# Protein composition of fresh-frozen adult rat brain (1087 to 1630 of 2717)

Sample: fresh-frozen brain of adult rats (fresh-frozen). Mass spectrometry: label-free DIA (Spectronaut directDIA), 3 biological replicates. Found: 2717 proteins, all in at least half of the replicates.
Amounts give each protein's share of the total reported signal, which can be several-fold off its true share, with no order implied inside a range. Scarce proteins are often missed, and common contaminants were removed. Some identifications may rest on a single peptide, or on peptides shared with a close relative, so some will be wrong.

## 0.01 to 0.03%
• RIKEN cDNA 6430548M08 gene like (6430548M08Rikl)
• Large ribosomal subunit protein eL28 (AABR07016623.1)
• AP2-associated protein kinase 1 (Aak1)
• sn-1-specific diacylglycerol lipase ABHD11 (Abhd11)
• 28S ribosomal protein S36, mitochondrial (AC132020.1)
• 3-ketoacyl-CoA thiolase A, peroxisomal (Acaa1a)
• Long-chain specific acyl-CoA dehydrogenase, mitochondrial (Acadl)
• Medium-chain specific acyl-CoA dehydrogenase, mitochondrial (Acadm)
• Apoptotic chromatin condensation inducer 1 (Acin1)
• Acyl-coenzyme A thioesterase 1 (Acot1)
• Long-chain-fatty-acid--CoA ligase 6 (Acsl6)
• Propionate--CoA ligase (Acss2)
• Alpha-actinin-1 (Actn1)
• Actin related protein 10 (Actr10)
• Actin related protein 1B (Actr1b)
• Aminoacylase-1A (Acy1a)
• Acylphosphatase (Acyp1)
• ArfGAP with dual PH domains 1 (Adap1)
• Alcohol dehydrogenase 6 (Adh6)
• AFG3 like matrix AAA peptidase subunit 2 (Afg3l2)
• Arf-GAP with GTPase, ANK repeat and PH domain-containing protein 3 (Agap3)
• Acylglycerol kinase, mitochondrial (Agk)
• Glycogen debranching enzyme (Agl)
• 1-acylglycerol-3-phosphate O-acyltransferase 3 (Agpat3)
• 1-acyl-sn-glycerol-3-phosphate acyltransferase delta (Agpat4)
• Angiotensinogen (Agt)
• Alpha-2-HS-glycoprotein (Ahsg)
• Apoptosis-inducing factor 1, mitochondrial (Aifm1)
• Aminoacyl tRNA synthetase complex-interacting multifunctional protein 1 (Aimp1)
• Adenylate kinase 2, mitochondrial (Ak2)
• GTP:AMP phosphotransferase AK3, mitochondrial (Ak3)
• aldose reductase (Akr1b10)
• Aflatoxin B1 aldehyde reductase member 2 (Akr7a2)
• CD166 antigen (Alcam)
• Aldehyde dehydrogenase 1A1 (Aldh1a1)
• Cytosolic 10-formyltetrahydrofolate dehydrogenase (Aldh1l1)
• Aldehyde dehydrogenase (Aldh3a2)
• Alpha-1,3/1,6-mannosyltransferase ALG2 (Alg2)
• Ankyrin 1 (Ank1)
• Ank3
• Anillin (Anln)
• Acidic leucine-rich nuclear phosphoprotein 32 family member E (Anp32e)
• Annexin (Anxa11)
• Annexin A2 (Anxa2)
• Annexin (Anxa7)
• AP-1 complex subunit gamma (Ap1g1)
• AP-1 complex subunit mu-1 (Ap1m1)
• AP-3 complex subunit delta-1 (Ap3d1)
• AP-3 complex subunit mu-2 (Ap3m2)
• Acylamino-acid-releasing enzyme (Apeh)
• DNA repair nuclease/redox regulator APEX1 (Apex1)
• Apoptosis inhibitor 5 (Api5)
• Adipocyte plasma membrane-associated protein (Apmap)
• Apolipoprotein D (Apod)
• Amyloid-beta precursor protein (App)
• Coatomer subunit delta (Arcn1)
• ADP-ribosylation factor 4 (Arf4)
• ADP-ribosylation factor 5 (Arf5)
• ADP-ribosylation factor 6 (Arf6)
• Rho GTPase-activating protein 26 (Arhgap26)
• ADP-ribosylation factor-like protein 1 (Arl1)
• Armadillo repeat-containing protein 10 (Armc10)
• Actin-related protein 2/3 complex subunit 5 (Arpc5)
• Aspartoacylase (Aspa)
• Argininosuccinate synthase (Ass1)
• Outer mitochondrial transmembrane helix translocase (Atad1)
• ATPase family AAA domain-containing protein 3A (Atad3a)
• Atlastin GTPase 3 (Atl3)
• Plasma membrane calcium-transporting ATPase 3 (Atp2b3)
• Plasma membrane calcium-transporting ATPase 4 (Atp2b4)
• V-type proton ATPase subunit G (Atp6v1g1)
• Atp8a1
• Barrier-to-autointegration factor (Banf1)
• 2-oxoisovalerate dehydrogenase subunit alpha, mitochondrial (Bckdha)
• Biliverdin reductase A (Blvra)
• BolA-like protein 2 (Bola2l2)
• Phosphoglycerate mutase (Bpgm)
• Bassoon (presynaptic cytomatrix protein) (Bsn)
• Transcription factor BTF3 (Btf3)
• Complement C3 (C3)
• Carbonic anhydrase 1 (Ca1)
• Carbonic anhydrase 4 (Ca4)
• Calcium voltage-gated channel auxiliary subunit alpha2delta 1 (Cacna2d1)
• Voltage-dependent L-type calcium channel subunit beta-4 (Cacnb4)
• Cell adhesion molecule 1 (Cadm1)
• calcium/calmodulin-dependent protein kinase (Camk1d)
• Calcium/calmodulin-dependent protein kinase type IV (Camk4)
• CaM kinase-like vesicle-associated protein (Camkv)
• Caprin-1 (Caprin1)
• Peripheral plasma membrane protein CASK (Cask)
• Caskin-1 (Caskin1)
• Hsp90 co-chaperone Cdc37 (Cdc37)
• Protein CDV3 homolog (Cdv3)
• CUGBP Elav-like family member 2 (Celf2)
• Cell cycle exit and neuronal differentiation protein 1 (Cend1)
• Centromere protein V (Cenpv)
• MICOS complex subunit Mic25 (Chchd6)
• Charged multivesicular body protein 4B (Chmp4b)
• Charged multivesicular body protein 5 (Chmp5)
• Cytoplasmic linker associated protein 1 (Clasp1)
• Clk2
• Clusterin (Clu)
• Calponin-3 (Cnn3)
• Contactin-2 (Cntn2)
• Contactin-associated protein 1 (Cntnap1)
• Collagen type IV alpha 2 chain (Col4a2)
• Catechol O-methyltransferase (Comt)
• Coatomer subunit beta (Copb1)
• Coatomer subunit epsilon (Cope)
• COP9 signalosome complex subunit 2 (Cops2)
• COP9 signalosome complex subunit 4 (Cops4)
• COP9 signalosome complex subunit 5 (Cops5)
• COP9 signalosome complex subunit 6 (Cops6)
• COP9 signalosome complex subunit 8 (Cops8)
• Coronin (Coro2b)
• Ceruloplasmin (Cp)
• Carboxypeptidase E (Cpe)
• Copine-1 (Cpne1)
• Copine-6 (Cpne6)
• Carnitine O-palmitoyltransferase 2, mitochondrial (Cpt2)
• Carnitine O-acetyltransferase (Crat)
• Crk-like protein (Crkl)
• Chondroitin sulfate proteoglycan 5 (Cspg5)
• Catenin alpha-1 (Ctnna1)
• Catenin alpha-2 (Ctnna2)
• Catenin beta-1 (Ctnnb1)
• Catenin delta 2 (Ctnnd2)
• Cullin-3 (Cul3)
• Cytochrome b5 (Cyb5a)
• NADH-cytochrome b5 reductase 1 (Cyb5r1)
• Cytoglobin (Cygb)
• CXXC motif containing zinc binding protein (Czib)
• D-2-hydroxyglutarate dehydrogenase, mitochondrial (D2hgdh)
• DAZ-associated protein 1 (Dazap1)
• Drebrin (Dbn1)
• Drebrin-like protein (Dbnl)
• Dihydrolipoamide acetyltransferase component of pyruvate dehydrogenase complex (Dbt)
• Dynactin subunit 1 (Dctn1)
• Dctn5
• RNA helicase (Ddx17)
• RNA helicase (Ddx19a)
• Spliceosome RNA helicase Ddx39b (Ddx39b)
• Dehydrogenase/reductase 7 (Dhrs7)
• Dematin (Dmtn)
• Dmx-like 2 (Dmxl2)
• DnaJ homolog subfamily A member 1 (Dnaja1)
• DnaJ heat shock protein family (Hsp40) member B1 (Dnajb1)
• DnaJ homolog subfamily C member 11 (Dnajc11)
• Auxilin (Dnajc6)
• Aspartyl aminopeptidase (Dnpep)
• Dipeptidyl peptidase 3 (Dpp3)
• Dual specificity protein phosphatase (Dusp3)
• Cytoplasmic dynein 1 intermediate chain 2 (Dync1i2)
• Cytoplasmic dynein 1 light intermediate chain 1 (Dync1li1)
• Dynein light chain 1, cytoplasmic (Dynll1)
• Dynein light chain Tctex-type 3 (Dynlt3)
• Enoyl-CoA delta isomerase 2 (Eci2)
• Elongation factor 1-alpha 2 (Eef1a2)
• EH domain-containing protein 1 (Ehd1)
• Eukaryotic translation initiation factor 2 subunit 1 (Eif2s1)
• Eif2s2
• Eukaryotic translation initiation factor 3 subunit B (Eif3b)
• Eukaryotic translation initiation factor 3 subunit C (Eif3c)
• Eukaryotic translation initiation factor 3 subunit F (Eif3f)
• Eukaryotic translation initiation factor 3 subunit H (Eif3h)
• Eukaryotic translation initiation factor 3 subunit J (Eif3j)
• Eukaryotic translation initiation factor 3 subunit K (Eif3k)
• Eukaryotic translation initiation factor 4E (Eif4e)
• Eukaryotic translation initiation factor 4 gamma 1 (Eif4g1)
• ELAV-like protein (Elavl3)
• Elongin-C (Eloc)
• ER membrane protein complex subunit 1 (Emc1)
• Endoplasmic reticulum membrane protein complex subunit 7 (Emc7)
• EMAP like 2 (Eml2)
• ENSRNOG00000064986
• Ectonucleoside triphosphate diphosphohydrolase 2 (Entpd2)
• EPM2A interacting protein 1 (Epm2aip1)
• Epsin-1 (Epn1)
• Epsin-3 (Epn3)
• Bifunctional glutamate/proline--tRNA ligase (Eprs1)
• Enhancer of rudimentary homolog (Erh)
• Erlin-2 (Erlin2)
• Eukaryotic peptide chain release factor subunit 1 (Etf1)
• Ezrin (Ezr)
• Protein FAM162A (Fam162a)
• FERM, ARHGEF and pleckstrin domain-containing protein 1 (Farp1)
• Phenylalanine--tRNA ligase alpha subunit (Farsa)
• Phenylalanine--tRNA ligase beta subunit (Farsb)
• Farnesyl pyrophosphate synthase (Fdps)
• Fibrinogen gamma chain (Fgg)
• Bis(5'-adenosyl)-triphosphatase (Fhit)
• peptidylprolyl isomerase (Fkbp3)
• Flotillin-2 (Flot2)
• Far upstream element-binding protein 1 (Fubp1)
• Tissue alpha-L-fucosidase (Fuca1)
• G3bp2
• Glucose-6-phosphate 1-dehydrogenase (G6pdx)
• Gamma-aminobutyric acid receptor subunit gamma-2 (Gabrg2/Gabrg1)
• Glutamate decarboxylase 2 (Gad2)
• Neuromodulin (Gap43)
• Trifunctional purine biosynthetic protein adenosine-3 (Gart)
• Glutamine amidotransferase-like class 1 domain-containing protein 1 (Gatd1)
• 1,4-alpha-glucan branching enzyme (Gbe1)
• Glutaryl-CoA dehydrogenase, mitochondrial (Gcdh)
• Glutamate--cysteine ligase regulatory subunit (Gclm)
• Gda
• Ganglioside-induced differentiation-associated protein 1 (Gdap1)
• GDP-L-fucose synthase (Gfus)
• Glutathione hydrolase 7 (Ggt7)
• Glutaredoxin-related protein 5, mitochondrial (Glrx5)
• GMP synthase [glutamine-hydrolyzing] (Gmps)
• Guanine nucleotide-binding protein subunit alpha-11 (Gna11)
• Guanine nucleotide-binding protein subunit alpha-13 (Gna13)
• Glucosamine-6-phosphate isomerase (Gnpda1)
• Glycerol-3-phosphate dehydrogenase [NAD(+)] (Gpd1l)
• G protein pathway suppressor 1 (Gps1)
• Glutathione peroxidase 1 (Gpx1)
• Phospholipid hydroperoxide glutathione peroxidase (Gpx4)
• Growth factor receptor-bound protein 2 (Grb2)
• Glutamate receptor (Gria2)
• Glutamate receptor ionotropic, delta-2 (Grid2)
• GrpE protein homolog 1, mitochondrial (Grpel1)
• Glycogen synthase kinase-3 alpha (Gsk3a)
• Glycogen synthase kinase-3 beta (Gsk3b)
• G1 to S phase transition 1 (Gspt1)
• Glutathione reductase (Gsr)
• Glutathione S-transferase Mu 1 (Gstm1)
• Glutathione S-transferase theta-2 (Gstt2)
• Guanylate kinase (Guk1)
• Histone H1.1 (H1-1)
• Hyaluronan and proteoglycan link protein 4 (Hapln4)
• 5'-deoxynucleotidase HDDC2 (Hddc2)
• Hepatoma-derived growth factor (Hdgf)
• Haloacid dehalogenase-like hydrolase domain-containing protein 2 (Hdhd2)
• High mobility group protein B2 (Hmgb2)
• High mobility group box 3 like 1 (Hmgb3)
• Heme oxygenase 2 (Hmox2)
• Heterogeneous nuclear ribonucleoprotein A/B (Hnrnpab)
• Heterogeneous nuclear ribonucleoprotein F (Hnrnpf)
• Heterogeneous nuclear ribonucleoprotein K (Hnrnpk)
• Heterogeneous nuclear ribonucleoprotein Q (Hnrnpr)
• Heterogeneous nuclear ribonucleoprotein U-like 2 (Hnrnpul2)
• Hippocalcin-like protein 4 (Hpcal4)
• Hemopexin (Hpx)
• Heat shock 70 kDa protein 13 (Hspa13)
• Basement membrane-specific heparan sulfate proteoglycan core protein (Hspg2)
• Isoamyl acetate-hydrolyzing esterase 1 homolog (Iah1)
• Isoleucine--tRNA ligase, cytoplasmic (Iars1)
• Isoleucine--tRNA ligase, mitochondrial (Iars2)
• Intercellular adhesion molecule 5 (Icam5)
• Interleukin enhancer-binding factor 2 (Ilf2)
• Inositol polyphosphate-5-phosphatase A (Inpp5a)
• Importin 5 (Ipo5)
• Importin 7 (Ipo7)
• IQ motif and SEC7 domain-containing protein 1 (Iqsec1)
• Immunity-related GTPase Q (Irgq)
• Isochorismatase domain-containing protein 1 (Isoc1)
• Inositol-trisphosphate 3-kinase A (Itpka)
• Junction plakoglobin (Jup)
• Lysine--tRNA ligase (Kars1)
• Potassium channel tetramerization domain containing 12 (Kctd12)
• KH domain-containing, RNA-binding, signal transduction-associated protein 1 (Khdrbs1)
• Far upstream element-binding protein 2 (Khsrp)
• Kinesin-like protein KIF2A (Kif2a)
• Kinesin-like protein (Kif3a)
• Kinesin-1 heavy chain (Kif5b)
• Kinesin heavy chain isoform 5C (Kif5c)
• Importin subunit alpha (Kpna3)
• Karyopherin subunit alpha 4 (Kpna4)
• Importin subunit alpha (Kpna6)
• L1 cell adhesion molecule (L1cam)
• Lysosome-associated membrane glycoprotein 5 (Lamp5)
• Ragulator complex protein LAMTOR5 (Lamtor5)
• LanC-like protein 2 (Lancl2)
• Galectin (Lgalsl)
• Leucine-rich repeat LGI family, member 3 (Lgi3)
• Phospholysine phosphohistidine inorganic pyrophosphate phosphatase (Lhpp)
• Protein lin-7 homolog C (Lin7c)
• Lectin, mannose-binding 2 (Lman2)
• Leucine rich repeat containing 47 (Lrrc47)
• Leucine-rich repeat-containing protein 57 (Lrrc57)
• U6 snRNA-associated Sm-like protein LSm3 (Lsm3)
• Leukotriene A-4 hydrolase (Lta4h)
• Acyl-protein thioesterase 1 (Lypla1)
• Acyl-protein thioesterase 2 (Lypla2)
• Protein LZIC (Lzic)
• Core histone macro-H2A (Macroh2a2)
• Microtubule-associated protein 1A (Map1a)
• Map6d1
• MAP7 domain-containing protein 1 (Map7d1)
• Mitogen-activated protein kinase 8 (Mapk8)
• Microtubule-associated protein RP/EB family member 1 (Mapre1)
• MAP/microtubule affinity-regulating kinase 3 (Mark3)
• Methylmalonyl CoA epimerase (Mcee)
• Calcium uniporter protein (Mcu)
• Magnesium-dependent phosphatase 1 (Mdp1)
• Malic enzyme (Me3)
• Migration and invasion enhancer 1 (Mien1)
• Malectin (Mlec)
• Myelin-associated oligodendrocyte basic protein (Mobp)
• 3-mercaptopyruvate sulfurtransferase (Mpst)
• Mitochondrial amidoxime reducing component 2 (Mtarc2)
• Mitochondrial carrier homolog 1 (Mtch1)
• Protein LYRIC (Mtdh)
• Monofunctional C1-tetrahydrofolate synthase, mitochondrial (Mthfd1l)
• Metaxin 2 (Mtx2)
• Myeloid-derived growth factor (Mydgf)
• Myelin expression factor 2 (Myef2)
• Uncharacterized protein (Myh1)
• Nascent polypeptide associated complex subunit alpha (Naca)
• NEDD8-activating enzyme E1 regulatory subunit (Nae1)
• Neurocalcin-delta (Ncald)
• Neutral cholesterol ester hydrolase 1 (Nceh1)
• Nck-associated protein 1 (Nckap1)
• NCK interacting protein with SH3 domain (Nckipsd)
• Neuronal calcium sensor 1 (Ncs1)
• Protein NDRG1 (Ndrg1)
• NADH dehydrogenase [ubiquinone] 1 beta subcomplex subunit 7 (Ndufb7)
• Cysteine desulfurase (Nfs1)
• Na(+)/H(+) exchange regulatory cofactor NHE-RF1 (Nherf1)
• Nidogen 1 (Nid1)
• Deaminated glutathione amidase (Nit1)
• Omega-amidase NIT2 (Nit2)
• Neuroligin-3 (Nlgn3)
• Nucleoside diphosphate kinase (Nme3)
• NmrA-like family domain-containing protein 1 (Nmral1)
• Nucleophosmin (Npm1)
• Neuronal cell adhesion molecule (Nrcam)
• Nucleobindin-1 (Nucb1)
• Nuclear migration protein nudC (Nudc)
• OCIA domain-containing protein 1 (Ociad1)
• UDP-N-acetylglucosamine--peptide N-acetylglucosaminyltransferase 110 kDa subunit (Ogt)
• Opalin (Opalin)
• Opioid-binding protein/cell adhesion molecule (Opcml)
• Oxysterol-binding protein-related protein 1 (Osbpl1a)
• Osteoclast-stimulating factor 1 (Ostf1)
• Protein disulfide-isomerase (P4hb)
• Polyadenylate-binding protein 2 (Pabpn1)
• Phosphofurin acidic cluster sorting protein 1 (Pacs1)
• Protein-arginine deiminase type-2 (Padi2)
• Protein associated with LIN7 2, MAGUK p55 family member (Pals2)
• Pccb
• Pcyox1l protein (Pcyox1l)
• Ethanolamine-phosphate cytidylyltransferase (Pcyt2)
• Protein disulfide-isomerase A4 (Pdia4)
• Xaa-Pro dipeptidase (Pepd)
• Phosphoribosylformylglycinamidine synthase (Pfas)
• Prefoldin subunit 1 (Pfdn1)
• Prefoldin subunit 6 (Pfdn6)
• Phosphoacetylglucosamine mutase (Pgm3)
• Phosphatidylinositol binding clathrin assembly protein (Picalm)
• 1-phosphatidylinositol-4-phosphate 5-kinase (Pip5k1c)
• Pyridoxal phosphate homeostasis protein (Plpbp)
• Plastin-3 (Pls3)
• Plexin-A4 (Plxna4)
• Pyridoxine-5'-phosphate oxidase (Pnpo)
• NADPH--cytochrome P450 reductase (Por)
• Protein phosphatase 1A (Ppm1a)
• Neurabin-2 (Ppp1r9b)
• Serine/threonine-protein phosphatase 2A catalytic subunit alpha isoform (Ppp2ca)
• Serine/threonine-protein phosphatase 2A 55 kDa regulatory subunit B alpha isoform (Ppp2r2a)
• Serine/threonine-protein phosphatase 2A 56 kDa regulatory subunit (Ppp2r5d)
• Palmitoyl-protein thioesterase 1 (Ppt1)
• Prolyl endopeptidase-like (Prepl)
• cAMP-dependent protein kinase catalytic subunit beta (Prkacb)
• cAMP-dependent protein kinase type II-alpha regulatory subunit (Prkar2a)
• Protein kinase C alpha type (Prkca)
• Protein kinase C epsilon type (Prkce)
• Protein kinase C gamma type (Prkcg)
• Protein arginine N-methyltransferase 1 (Prmt1)
• Major prion protein (Prnp)
• Peripherin (Prph)
• Phosphoribosyl pyrophosphate synthase-associated protein 2 (Prpsap2)
• Pleckstrin and Sec7 domain containing 3 (Psd3)
• PC4 and SFRS1-interacting protein (Psip1)
• Proteasome subunit beta type-2 (Psmb2)
• Proteasome subunit beta type-3 (Psmb3)
• 26S proteasome regulatory subunit 4 (Psmc1)
• 26S proteasome regulatory subunit 6B (Psmc4)
• 26S proteasome regulatory subunit 8 (Psmc5)
• 26S proteasome regulatory subunit 10B (Psmc6)
• 26S proteasome non-ATPase regulatory subunit 13 (Psmd13)
• Psmd3
• Psmd4
• 26S proteasome non-ATPase regulatory subunit 5 (Psmd5)
• 26S proteasome non-ATPase regulatory subunit 6 (Psmd6)
• 26S proteasome non-ATPase regulatory subunit 8 (Psmd8)
• 26S proteasome non-ATPase regulatory subunit 9 (Psmd9)
• Proteasome activator complex subunit 1 (Psme1)
• Paraspeckle component 1 (Pspc1)
• Polypyrimidine tract-binding protein 2 (Ptbp2)
• Prostaglandin reductase 2 (Ptgr2)
• KH domain-containing RNA-binding protein QKI (Qki)
• Ras-related protein Rab-1B (Rab1b)
• small monomeric GTPase (Rab33a)
• Ras-related protein Rab-35 (Rab35)
• small monomeric GTPase (Rab5b)
• small monomeric GTPase (Rab5c)
• RALY heterogeneous nuclear ribonucleoprotein (Raly)
• Rap1 GTPase-activating protein (Rap1gap)
• Arginine--tRNA ligase, cytoplasmic (Rars1)
• Rbbp4
• RNA-binding protein 14 (Rbm14)
• RNA binding motif protein 39 (Rbm39)
• RNA binding motif protein, X-linked-like-1 (Rbmxl1)
• Reticulocalbin-2 (Rcn2)
• Radixin (Rdx)
• Regulator of G-protein signaling 7 (Rgs7)
• Ras homolog gene family, member C (Rhoc)
• Ras homolog gene family member T1 (Rhot1)
• 2-iminobutanoate/2-iminopropanoate deaminase (Rida)
• Regulating synaptic membrane exocytosis 1 (Rims1)
• Regulator of microtubule dynamics protein 3 (Rmdn3)
• Rnf14
• Rho-associated protein kinase (Rock2)
• Protein rogdi homolog (Rogdi)
• Rabphilin-3A (Rph3a)
• Large ribosomal subunit protein eL30 (Rpl30)
• Large ribosomal subunit protein eL43 (Rpl37a)
• Large ribosomal subunit protein P1 (Rplp1)
• Dolichyl-diphosphooligosaccharide--protein glycosyltransferase subunit 1 (Rpn1)
• Small ribosomal subunit protein eS10 (Rps10)
• Small ribosomal subunit protein uS19 (Rps15)
• Small ribosomal subunit protein eS24 (Rps24)
• Small ribosomal subunit protein eS26 (Rps26)
• non-specific serine/threonine protein kinase (Rps6ka3)
• RAS related 2 (Rras2)
• RNA transcription, translation and transport factor protein (Rtraf)
• Phosphatidylinositol-3-phosphatase SAC1 (Sacm1l)
• SUMO-activating enzyme subunit 1 (Sae1)
• Scaffold attachment factor B (Safb)
• small monomeric GTPase (Sar1a)
• SAP domain-containing ribonucleoprotein (Sarnp)
• SET binding factor 1 (Sbf1)
• Secretory carrier-associated membrane protein 1 (Scamp1)
• Secretogranin-2 (Scg2)
• Neuroendocrine protein 7B2 (Scg5)
• Short coiled-coil protein (Scoc)
• Vesicle-trafficking protein SEC22b (Sec22b)
• Selenoprotein M (Selenom)
• SERPINE1 mRNA-binding protein 1 (Serbp1)
• Protein SET (Set)
• Sideroflexin-5 (Sfxn5)
• SH3 domain-binding glutamic acid-rich-like protein 1 (Sh3bgrl)
• SH3 domain-binding glutamic acid-rich-like protein (Sh3bgrl2)
• Endophilin-B1 (Sh3glb1)
• SH3 and multiple ankyrin repeat domains protein 2 (Shank2)
• Serine/threonine-protein kinase SIK3 (Sik3)
• Solute carrier family 17 member 6 (Slc17a6)
• Slc1a4
• Band 3 anion transport protein (Slc4a1)
• Sodium-driven chloride bicarbonate exchanger (Slc4a10)
• Sodium/calcium exchanger 1 (Slc8a1)
• Sodium/hydrogen exchanger 6 (Slc9a6)
• Small ArfGAP 1 (Smap1)
• Small nuclear ribonucleoprotein-associated protein B (Snrpb/Snrpn)
• Small nuclear ribonucleoprotein Sm D3 (Snrpd3)
• Snrpe
• Small nuclear ribonucleoprotein G (Snrpg)
• Sorting nexin-2 (Snx2)
• Sorting nexin 27 (Snx27)
• Sorting nexin (Snx6)
• Sorbin and SH3 domain containing 1 (Sorbs1)
• Sorbitol dehydrogenase (Sord)
• Spermidine synthase (Srm)
• Small RNA binding exonuclease protection factor La (Ssb)
• non-specific serine/threonine protein kinase (Stk25)
• Stomatin-like protein 2, mitochondrial (Stoml2)
• Serine-threonine kinase receptor-associated protein (Strap)
• Syntaxin-12 (Stx12)
• Syntaxin-binding protein 5 (Stxbp5)
• Activated RNA polymerase II transcriptional coactivator p15 (Sub1)
• Sulfotransferase 4A1 (Sult4a1)
• Small ubiquitin-related modifier 1 (Sumo1)
• Small ubiquitin-related modifier 2 (Sumo2)
• Synaptogyrin 3 (Syngr3)
• Synaptotagmin-12 (Syt12)
• Transgelin-2 (Tagln2)
• threonine--tRNA ligase (Tars1)
• Tubulin-specific chaperone A (Tbca)
• Acyl-coenzyme A thioesterase THEM4 (Them4)
• Protein THEM6 (Them6)
• Thimet oligopeptidase (Thop1)
• Mitochondrial import inner membrane translocase subunit Tim8 A (Timm8a)
• Talin 2 (Tln2)
• Voltage-gated monoatomic cation channel TMEM109 (Tmem109)
• Lamina-associated polypeptide 2, isoform beta (Tmpo)
• Thymosin beta-10 (Tmsb10)
• Thioredoxin-related transmembrane protein 1 (Tmx1)
• Thioredoxin-related transmembrane protein 2 (Tmx2)
• Thioredoxin-related transmembrane protein 4 (Tmx4)
• Tenascin (Tnc)
• Tensin 1 (Tns1)
• Toll-interacting protein (Tollip)
• Mitochondrial import receptor subunit TOM22 homolog (Tomm22)
• Mitochondrial import receptor subunit TOM34 (Tomm34)
• Mitochondrial import receptor subunit TOM40 homolog (Tomm40)
• Tripeptidyl-peptidase 2 (Tpp2)
• Tumor protein p63-regulated gene 1-like protein (Tprg1l)
• Tripartite motif-containing protein 2 (Trim2)
• Transcription intermediary factor 1-beta (Trim28)
• RING-type E3 ubiquitin transferase (Trim3)
• Translin (Tsn)
• Tetraspanin-2 (Tspan2)
• Thiosulfate sulfurtransferase like domain containing 3 (Tstd3)
• Twinfilin-1 (Twf1)
• Twinfilin actin-binding protein 2 (Twf2)
• Thioredoxin, mitochondrial (Txn2)
• Thioredoxin domain-containing protein 12 (Txndc12)
• Thioredoxin reductase 1, cytoplasmic (Txnrd1)
• Splicing factor U2AF subunit (U2af2)
• SUMO-conjugating enzyme UBC9 (Ube2i)
• Ubiquitin-conjugating enzyme E2 K (Ube2k)
• Ubiquitin-conjugating enzyme E2 variant 2 (Ube2v2)
• Ubiquilin 1 (Ubqln1)
• Ubiquitin-fold modifier-conjugating enzyme 1 (Ufc1)
• Ubiquitin recognition factor in ER-associated degradation protein 1 (Ufd1)
• Valine--tRNA ligase (Vars1)
• Vesicle amine transport 1-like (Vat1l)
• VPS26 retromer complex component B (Vps26b)
• Vacuolar protein sorting-associated protein 29 (Vps29)
• Vacuolar protein sorting-associated protein 45 (Vps45)
• vesicle-fusing ATPase (Vps4b)
• Vesicle trafficking 1 (Vta1)
• Wiskott-Aldrich syndrome protein family member (Wasf3)
• WW domain binding protein 2 (Wbp2)
• WD repeat domain 13 (Wdr13)
• WD repeat-containing protein 37 (Wdr37)
• X-prolyl aminopeptidase 1 (Xpnpep1)
• Exportin-1 (Xpo1)
• Tyrosine--tRNA ligase, cytoplasmic (Yars1)
• Yes1

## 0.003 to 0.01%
• Acetyl-CoA acyltransferase 2 (Acaa2)
• Ataxin-10 (Atxn10)
• Catenin delta 1 (Ctnnd1)
• Disks large homolog 4 (Dlg4)
• Protein dpy-30 homolog (Dpy30)
• Eukaryotic translation initiation factor 3 subunit D (Eif3d)
• MAP kinase-activating death domain protein (Madd)
• Serine/threonine-protein phosphatase 5 (Ppp5c)
• Dolichyl-diphosphooligosaccharide--protein glycosyltransferase subunit 2 (Rpn2)
• Sms-ps2
• Mitochondrial import inner membrane translocase subunit Tim9 (Timm9)
• 2-hydroxyacylsphingosine 1-beta-galactosyltransferase (Ugt8)